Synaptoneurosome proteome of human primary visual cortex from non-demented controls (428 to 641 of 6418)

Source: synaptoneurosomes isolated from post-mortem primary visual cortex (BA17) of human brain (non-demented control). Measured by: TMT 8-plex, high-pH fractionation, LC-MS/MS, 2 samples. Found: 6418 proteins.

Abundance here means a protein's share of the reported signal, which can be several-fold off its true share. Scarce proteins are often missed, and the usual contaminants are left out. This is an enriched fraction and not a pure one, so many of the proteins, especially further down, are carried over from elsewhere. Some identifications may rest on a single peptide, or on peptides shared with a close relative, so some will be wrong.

Alpha-centractin (ACTR1A): 0.048%, annotated in: cytoplasm and cytoskeleton; Importin-5 (IPO5): 0.048%, annotated in: cytoplasm and nucleus; C-1-tetrahydrofolate synthase, cytoplasmic (MTHFD1): 0.048%, annotated in: cytoplasm; Actin-related protein 3 (ACTR3): 0.048%, annotated in: cytoplasm and cytoskeleton; 2,4-dienoyl-CoA reductase [(3E)-enoyl-CoA-producing], mitochondrial (DECR1): 0.048%, annotated in: mitochondrion; Solute carrier family 12 member 2 (SLC12A2): 0.048%, annotated in: basolateral cell membrane; Bifunctional purine biosynthesis protein ATIC (ATIC): 0.048%, annotated in: cytoplasm and cytosol; Serine/threonine-protein kinase PAK 1 (PAK1): 0.048%, annotated in: cytoplasm and cell junction; G protein-regulated inducer of neurite outgrowth 1 (GPRIN1): 0.048%, annotated in: cell membrane and cell projection; Superoxide dismutase [Cu-Zn] (SOD1): 0.048%, annotated in: cytoplasm and nucleus.
Actin, alpha cardiac muscle 1 (ACTC1/ACTG2): 0.048%, annotated in: cytoplasm and cytoskeleton; MAGUK p55 subfamily member 2 (MPP2): 0.048%, annotated in: cytoplasm and cytoskeleton; Ras-related C3 botulinum toxin substrate 1 (RAC1): 0.048%, annotated in: cell membrane and melanosome; Mitochondrial glutamate carrier 1 (SLC25A22): 0.048%, annotated in: mitochondrion; Succinate dehydrogenase [ubiquinone] iron-sulfur subunit, mitochondrial (SDHB): 0.048%, annotated in: mitochondrion; Complexin-1 (CPLX1): 0.047%, annotated in: cytoplasm and cytosol; Glutathione S-transferase omega-1 (GSTO1): 0.047%, annotated in: cytoplasm and cytosol; Eukaryotic initiation factor 4A-II (EIF4A2): 0.047%; Plasma membrane calcium-transporting ATPase 3 (ATP2B3): 0.047%, annotated in: cell membrane and presynaptic cell membrane; Sodium/calcium exchanger 2 (SLC8A2): 0.047%, annotated in: cell membrane and basolateral cell membrane.
DNA damage-binding protein 1 (DDB1): 0.047%, annotated in: cytoplasm and nucleus; Receptor-type tyrosine-protein phosphatase delta (PTPRD): 0.047%, annotated in: membrane; Synaptophysin (SYP): 0.047%, annotated in: cytoplasmic vesicle and secretory vesicle; Clathrin light chain B (CLTB): 0.047%, annotated in: cytoplasmic vesicle membrane and membrane; Cytochrome b-c1 complex subunit Rieske, mitochondrial (UQCRFS1/UQCRFS1P1): 0.047%, annotated in: mitochondrion; GTP:AMP phosphotransferase AK3, mitochondrial (AK3): 0.047%, annotated in: mitochondrion; UDP-N-acetylglucosamine--peptide N-acetylglucosaminyltransferase 110 kDa subunit (OGT): 0.047%, annotated in: nucleus and cytoplasm; Tetraspanin-7 (TSPAN7): 0.047%, annotated in: membrane; Vimentin (VIM): 0.047%, annotated in: cytoplasm and cytoskeleton; Protein PALS2 (PALS2): 0.047%, annotated in: membrane.
Rab3 GTPase-activating protein non-catalytic subunit (RAB3GAP2): 0.047%, annotated in: cytoplasm and endoplasmic reticulum; ADP/ATP translocase 2 (SLC25A5/SLC25A31): 0.047%, annotated in: mitochondrion and membrane; Contactin-2 (CNTN2): 0.046%, annotated in: cell membrane; Glycogen debranching enzyme (AGL): 0.046%, annotated in: cytoplasm; Complement C3 (C3): 0.046%, annotated in: secreted and cell surface; Cytosolic 10-formyltetrahydrofolate dehydrogenase (ALDH1L1): 0.046%, annotated in: cytoplasm and cytosol; Protein unc-13 homolog A (UNC13A): 0.046%, annotated in: cytoplasm and cell membrane; Mitogen-activated protein kinase 1 (MAPK1): 0.046%, annotated in: cytoplasm and cytoskeleton; Caskin-1 (CASKIN1): 0.046%, annotated in: cytoplasm; Formin-like protein 2 (FMNL2/FMNL3): 0.046%, annotated in: cytoplasm.
Microtubule-associated protein 4 (MAP4): 0.046%, annotated in: cytoplasm and cytoskeleton; Myelin-associated glycoprotein (MAG): 0.046%, annotated in: cell membrane and membrane raft; Protein kinase, cAMP-dependent, regulatory, type II, beta (PRKAR2B): 0.046%; MOB-like protein phocein (MOB4): 0.046%, annotated in: cytoplasm and perinuclear region; Hypoxia up-regulated protein 1 (HYOU1): 0.046%, annotated in: endoplasmic reticulum; Flotillin-1 (FLOT1): 0.046%, annotated in: cell membrane and endosome; Tight junction protein 1 (TJP1): 0.045%, annotated in: cell membrane and cell junction; PHD finger protein 24 (PHF24): 0.045%; Cytosol aminopeptidase (LAP3): 0.045%, annotated in: cytoplasm; V-type proton ATPase subunit G 2 (ATP6V1G2): 0.045%, annotated in: melanosome and cytoplasmic vesicle.
Protein kinase C epsilon type (PRKCE): 0.045%, annotated in: cytoplasm and cytoskeleton; BTB/POZ domain-containing protein 8 (BTBD8): 0.045%, annotated in: cell projection and axon; Phytanoyl-CoA hydroxylase-interacting protein-like (PHYHIPL): 0.045%; Serine/threonine-protein kinase MRCK beta (CDC42BPB): 0.045%, annotated in: cytoplasm and cell membrane; 6-phosphogluconate dehydrogenase, decarboxylating (PGD): 0.045%, annotated in: cytoplasm; Isoleucine--tRNA ligase, mitochondrial (IARS2): 0.045%, annotated in: mitochondrion; NADP-dependent malic enzyme, mitochondrial (ME3): 0.045%, annotated in: mitochondrion; Destrin (DSTN): 0.045%; Bifunctional glutamate/proline--tRNA ligase (EPRS1): 0.045%, annotated in: cytoplasm and cytosol; Phosphatidylinositol 5-phosphate 4-kinase type-2 beta (PIP4K2B): 0.045%, annotated in: endoplasmic reticulum and cell membrane.
Stathmin (STMN1): 0.045%, annotated in: cytoplasm and cytoskeleton; Gamma-aminobutyric acid receptor subunit alpha-1 (GABRA1): 0.045%, annotated in: postsynaptic cell membrane and cell membrane; Propionyl-CoA carboxylase alpha chain, mitochondrial (PCCA): 0.044%, annotated in: mitochondrion; Cell division control protein 42 homolog (CDC42): 0.044%, annotated in: cell membrane and cytoplasm; Long-chain-fatty-acid--CoA ligase 6 (ACSL6): 0.044%, annotated in: mitochondrion and peroxisome; UTP--glucose-1-phosphate uridylyltransferase (UGP2): 0.044%, annotated in: cytoplasm; 26S proteasome regulatory subunit 7 (PSMC2): 0.044%, annotated in: cytoplasm; Liprin-alpha-2 (PPFIA2): 0.044%, annotated in: cytoplasm and cell surface; Leucine-rich glioma-inactivated protein 1 (LGI1): 0.044%, annotated in: secreted and synapse; Cell adhesion molecule 2 (CADM2): 0.044%, annotated in: cell membrane and synapse.
Gamma-adducin (ADD3): 0.044%, annotated in: cytoplasm and cytoskeleton; Pyruvate dehydrogenase protein X component, mitochondrial (PDHX): 0.044%, annotated in: mitochondrion; Septin-2 (SEPTIN2): 0.044%, annotated in: cytoplasm and cytoskeleton; Shootin-1 (SHTN1): 0.044%, annotated in: perikaryon and cell projection; Neurocan core protein (NCAN): 0.043%, annotated in: secreted; Hippocalcin-like protein 4 (HPCAL4): 0.043%; NADH dehydrogenase [ubiquinone] flavoprotein 2, mitochondrial (NDUFV2): 0.043%, annotated in: mitochondrion; Neurofilament heavy polypeptide (NEFH): 0.043%, annotated in: cytoplasm and cytoskeleton; Cytoplasmic dynein 1 light intermediate chain 1 (DYNC1LI1): 0.043%, annotated in: cytoplasm and chromosome; Peptidyl-prolyl cis-trans isomerase FKBP4 (FKBP4): 0.043%, annotated in: cytoplasm and cytosol.
Glutathione S-transferase Mu 3 (GSTM3): 0.043%, annotated in: cytoplasm; Huntingtin-interacting protein 1-related protein (HIP1R): 0.043%, annotated in: cytoplasm and perinuclear region; ATP-dependent RNA helicase DDX1 (DDX1): 0.043%, annotated in: nucleus and cytoplasm; Catenin delta-2 (CTNND2): 0.043%, annotated in: nucleus and cell junction; AP2-associated protein kinase 1 (AAK1): 0.043%, annotated in: cell membrane and membrane; Sorting and assembly machinery component 50 homolog (SAMM50): 0.043%, annotated in: mitochondrion and cytoplasm; Microtubule-associated protein RP/EB family member 2 (MAPRE2): 0.043%, annotated in: cytoplasm and cytoskeleton; Src substrate cortactin (CTTN): 0.043%, annotated in: cytoplasm and cytoskeleton; Glutamate receptor ionotropic, NMDA 1 (GRIN1): 0.043%, annotated in: cell membrane and postsynaptic cell membrane; Dihydropyrimidinase-related protein 4 (DPYSL4): 0.042%, annotated in: cytoplasm.
Disco-interacting protein 2 homolog B (DIP2B): 0.042%, annotated in: cell projection and dendrite; Peripheral plasma membrane protein CASK (CASK): 0.042%, annotated in: nucleus and cytoplasm; Ras-related protein Rab-2B (RAB2B): 0.042%, annotated in: cell membrane and endoplasmic reticulum; Neutral alpha-glucosidase AB (GANAB): 0.042%, annotated in: endoplasmic reticulum and Golgi; Kelch repeat and BTB domain-containing protein 11 (KBTBD11): 0.042%; Protein kinase C alpha type (PRKCA): 0.042%, annotated in: cytoplasm and cell membrane; Centrosomal protein of 170 kDa protein B (CEP170B): 0.042%, annotated in: cytoplasm and cytoskeleton; Oligodendrocyte-myelin glycoprotein (OMG): 0.042%, annotated in: cell membrane; Adenosylhomocysteinase (AHCY): 0.042%, annotated in: cytoplasm and melanosome; Cytochrome c (CYCS): 0.042%, annotated in: mitochondrion.
STE20-like serine/threonine-protein kinase (SLK): 0.042%, annotated in: cytoplasm; Spectrin beta chain, erythrocytic (SPTB): 0.041%, annotated in: cytoplasm and cytoskeleton; Ubiquitin carboxyl-terminal hydrolase 14 (USP14): 0.041%, annotated in: cytoplasm and cell membrane; Tyrosine-protein phosphatase non-receptor type 23 (PTPN23): 0.041%, annotated in: nucleus and cytoplasm; Dynein axonemal assembly factor 10 (DNAAF10): 0.041%, annotated in: dynein axonemal particle; Tyrosine--tRNA ligase, cytoplasmic (YARS1): 0.041%, annotated in: cytoplasm and nucleus; Peroxisomal multifunctional enzyme type 2 (HSD17B4): 0.041%, annotated in: peroxisome; Intermembrane lipid transfer protein VPS13C (VPS13C): 0.041%, annotated in: mitochondrion and lipid droplet; MICOS complex subunit MIC19 (CHCHD3): 0.041%, annotated in: mitochondrion and cytoplasm; LanC lantibiotic synthetase component C-like 1 (Bacterial), isoform CRA_b (LANCL1): 0.041%.
Protein-arginine deiminase type-2 (PADI2): 0.041%, annotated in: cytoplasm; Epidermal growth factor receptor substrate 15-like 1 (EPS15L1): 0.041%, annotated in: cell membrane and nucleus; Apoptosis-inducing factor 1, mitochondrial (AIFM1): 0.041%, annotated in: mitochondrion and cytoplasm; Plexin-A1 (PLXNA1): 0.041%, annotated in: cell membrane; Radixin (RDX): 0.041%, annotated in: cell membrane and cytoplasm; Neurofibromin (NF1): 0.04%, annotated in: nucleus and nucleolus; Aspartate--tRNA ligase, cytoplasmic (DARS1): 0.04%, annotated in: cytoplasm and cytosol; Serine/threonine-protein phosphatase PP1-beta catalytic subunit (PPP1CB): 0.04%, annotated in: cytoplasm and nucleus; D-beta-hydroxybutyrate dehydrogenase, mitochondrial (BDH1): 0.04%, annotated in: mitochondrion; Acetyl-CoA carboxylase 1 (ACACA): 0.04%, annotated in: cytoplasm and cytosol.
Ras-related protein Rab-35 (RAB35): 0.04%, annotated in: cell membrane and membrane; Haptoglobin (HP): 0.04%, annotated in: secreted; Phytanoyl-CoA hydroxylase-interacting protein (PHYHIP): 0.04%; SLIT-ROBO Rho GTPase-activating protein 3 (SRGAP3): 0.04%; Ribonuclease inhibitor (RNH1): 0.04%, annotated in: cytoplasm and nucleus; NADH dehydrogenase [ubiquinone] 1 alpha subcomplex subunit 13 (E7ENQ6): 0.04%; Tubulin beta chain (TUBB): 0.04%, annotated in: cytoplasm and cytoskeleton; Probable E3 ubiquitin-protein ligase HECTD4 (HECTD4): 0.04%, annotated in: membrane; Glycine--tRNA ligase (GARS1): 0.04%, annotated in: cytoplasm and cell projection; Annexin A5 (ANXA5): 0.04%.
Disks large homolog 2 (DLG2): 0.04%, annotated in: cell membrane and postsynaptic density; MAP kinase-activating death domain protein (MADD): 0.04%, annotated in: cell membrane and cytoplasm; Delta-1-pyrroline-5-carboxylate dehydrogenase, mitochondrial (ALDH4A1): 0.039%, annotated in: mitochondrion; Protein NipSnap homolog 2 (NIPSNAP2): 0.039%, annotated in: mitochondrion; Prohibitin 1 (PHB1): 0.039%, annotated in: mitochondrion and nucleus; Protein kinase C gamma type (PRKCG): 0.039%, annotated in: cytoplasm and perinuclear region; 26S proteasome non-ATPase regulatory subunit 1 (PSMD1): 0.039%; Guanine nucleotide-binding protein G(s) subunit alpha isoforms short (GNAS): 0.039%, annotated in: cell membrane; Ras-related protein Rap-1b (RAP1B): 0.039%, annotated in: cell membrane and cytoplasm; ATP-dependent 6-phosphofructokinase, liver type (PFKL): 0.039%, annotated in: cytoplasm.
Kinectin (KTN1): 0.039%, annotated in: endoplasmic reticulum; Ganglioside-induced differentiation-associated protein 1 (GDAP1): 0.039%, annotated in: mitochondrion and cytoplasm; Serine-threonine kinase receptor-associated protein (STRAP): 0.039%, annotated in: cytoplasm and nucleus; Rho guanine nucleotide exchange factor 2 (ARHGEF2): 0.039%, annotated in: cytoplasm and cytoskeleton; Four and a half LIM domains protein 1 (FHL1): 0.039%, annotated in: cytoplasm and nucleus; NADH dehydrogenase [ubiquinone] iron-sulfur protein 3, mitochondrial (NDUFS3): 0.038%, annotated in: mitochondrion; B-cell receptor-associated protein 31 (BCAP31): 0.038%, annotated in: endoplasmic reticulum; 4-trimethylaminobutyraldehyde dehydrogenase (ALDH9A1): 0.038%, annotated in: cytoplasm and cytosol; Calcium/calmodulin-dependent protein kinase type 1D (CAMK1D): 0.038%, annotated in: cytoplasm and nucleus; Adenylate kinase isoenzyme 1 (AK1): 0.038%, annotated in: cytoplasm.
Amine oxidase [flavin-containing] A (MAOA): 0.038%, annotated in: mitochondrion; Rho GDP-dissociation inhibitor 1 (ARHGDIA): 0.038%, annotated in: cytoplasm; Intermembrane lipid transfer protein VPS13A (VPS13A): 0.038%, annotated in: mitochondrion and endoplasmic reticulum; Copine-5 (CPNE5): 0.038%, annotated in: perikaryon and cell projection; Cysteine--tRNA ligase, cytoplasmic (CARS1): 0.038%, annotated in: cytoplasm; Copine-6 (CPNE6): 0.038%, annotated in: cytoplasm and cell membrane; Phenylalanine--tRNA ligase beta subunit (FARSB): 0.038%, annotated in: cytoplasm; Neurexin-1 (NRXN1): 0.038%, annotated in: presynaptic cell membrane; NADH dehydrogenase [ubiquinone] 1 beta subcomplex subunit 9 (NDUFB9): 0.038%, annotated in: mitochondrion; Protein AHNAK2 (AHNAK2): 0.038%, annotated in: nucleus.
NADH dehydrogenase [ubiquinone] 1 beta subcomplex subunit 10 (NDUFB10): 0.038%, annotated in: mitochondrion; Coronin-1A (CORO1A): 0.038%, annotated in: cytoplasm and cytoskeleton; Mitofusin-2 (MFN2): 0.038%, annotated in: mitochondrion; Secretogranin-2 (SCG2): 0.037%, annotated in: secreted; ADP-ribosylation factor 1 (ARF1/ARF3): 0.037%, annotated in: Golgi and synapse; Carnitine O-acetyltransferase (CRAT): 0.037%, annotated in: endoplasmic reticulum and peroxisome; Ran-specific GTPase-activating protein (RANBP1): 0.037%; 26S proteasome regulatory subunit 6A (PSMC3): 0.037%, annotated in: cytoplasm and nucleus; Alpha-synuclein (SNCA): 0.037%, annotated in: cytoplasm and membrane; Kinesin-1 heavy chain (KIF5B): 0.037%, annotated in: cytoplasm and cytoskeleton.
Ras-related protein Rab-18 (RAB18): 0.037%, annotated in: endoplasmic reticulum and Golgi; Rab GTPase-activating protein 1 (RABGAP1): 0.037%, annotated in: cytoplasm and cytosol; Disheveled-associated activator of morphogenesis 2 (DAAM2): 0.037%; Adhesion G protein-coupled receptor L1 (ADGRL1): 0.037%, annotated in: cell membrane and cell projection; Electrogenic sodium bicarbonate cotransporter 1 (SLC4A4): 0.037%, annotated in: basolateral cell membrane and cell membrane; General vesicular transport factor p115 (USO1): 0.037%, annotated in: cytoplasm and cytosol; Acyl-CoA-binding protein (DBI): 0.037%, annotated in: endoplasmic reticulum and Golgi; Glyoxalase domain-containing protein 4 (GLOD4): 0.037%, annotated in: mitochondrion; Poly(rC)-binding protein 1 (PCBP1): 0.037%, annotated in: nucleus and cytoplasm; Tight junction protein 2 (Zona occludens 2), isoform CRA_a (TJP2): 0.037%.
Synaptotagmin-7 (SYT7): 0.037%, annotated in: cell membrane and presynaptic cell membrane; Hepatocyte growth factor-regulated tyrosine kinase substrate (HGS): 0.037%, annotated in: cytoplasm and early endosome membrane; Synaptopodin (SYNPO): 0.036%, annotated in: cytoplasm and cytoskeleton; Protein NDRG2 (NDRG2): 0.036%, annotated in: cytoplasm and perinuclear region; Thy-1 membrane glycoprotein (THY1): 0.036%, annotated in: cell membrane; Ras-related protein Rab-10 (RAB10): 0.036%, annotated in: cytoplasmic vesicle membrane and Golgi; Phosphatidylinositol-3-phosphatase SAC1 (SACM1L): 0.036%, annotated in: endoplasmic reticulum and Golgi; 26S proteasome non-ATPase regulatory subunit 3 (PSMD3): 0.036%; Metabotropic glutamate receptor 5 (GRM5): 0.036%, annotated in: cell membrane; NADH dehydrogenase (Ubiquinone) 1 beta subcomplex, 5, 16kDa, isoform CRA_e (NDUFB5): 0.036%.
Glycerol-3-phosphate dehydrogenase 1-like protein (GPD1L): 0.036%, annotated in: cytoplasm; Rho GTPase-activating protein 21 (ARHGAP21): 0.036%, annotated in: Golgi and cell junction; Calpain 1, (Mu/I) large subunit, isoform CRA_b (CAPN1): 0.036%; Inactive dipeptidyl peptidase 10 (DPP10): 0.036%, annotated in: cell membrane; Cold shock domain-containing protein E1 (CSDE1): 0.036%, annotated in: cytoplasm and stress granule; La-related protein 1 (LARP1): 0.036%, annotated in: cytoplasm and cytoplasmic granule; Metabotropic glycine receptor (GPR158): 0.035%, annotated in: cell membrane and postsynaptic cell membrane; Intercellular adhesion molecule 5 (ICAM5): 0.035%, annotated in: membrane; Guanine nucleotide-binding protein G(q) subunit alpha (GNAQ): 0.035%, annotated in: cell membrane and Golgi; CD166 antigen (ALCAM): 0.035%, annotated in: cell membrane and cell projection.
Protein-L-isoaspartate(D-aspartate) O-methyltransferase (PCMT1): 0.035%, annotated in: cytoplasm and cytosol; Brefeldin A-inhibited guanine nucleotide-exchange protein 2 (ARFGEF2): 0.035%, annotated in: cytoplasm and membrane; Leucine-rich repeat-containing protein 47 (LRRC47): 0.035%; Neurobeachin (NBEA): 0.035%, annotated in: cytoplasm and membrane; Filamin-A (FLNA): 0.035%, annotated in: cytoplasm and cell cortex; NADH dehydrogenase [ubiquinone] 1 alpha subcomplex subunit 12 (NDUFA12): 0.035%, annotated in: mitochondrion; Tropomyosin alpha-4 chain (TPM4): 0.035%, annotated in: cytoplasm and cytoskeleton; Glutathione synthetase (GSS): 0.035%; Electron transfer flavoprotein subunit alpha, mitochondrial (ETFA): 0.035%, annotated in: mitochondrion; Tripeptidyl-peptidase 2 (TPP2): 0.035%, annotated in: cytoplasm and nucleus.
10 kDa heat shock protein, mitochondrial (HSPE1): 0.035%, annotated in: mitochondrion; Hydroxyacyl-coenzyme A dehydrogenase, mitochondrial (HADH): 0.035%, annotated in: mitochondrion; cAMP-dependent protein kinase catalytic subunit beta (PRKACB): 0.035%, annotated in: cytoplasm and cell membrane; Guanine nucleotide-binding protein-like 1 (GNL1): 0.035%.